**Sus scrofa A0A480WYE0, IgG heavy chain**

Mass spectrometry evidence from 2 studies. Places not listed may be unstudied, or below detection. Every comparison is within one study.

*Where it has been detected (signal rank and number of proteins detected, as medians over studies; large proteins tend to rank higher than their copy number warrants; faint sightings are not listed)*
* vocal fold  #650 of 1600 (1 study)
* small intestine submucosa  #900 of 1300 (1 study)
* pituitary gland  #2500 of 6400 (1 study)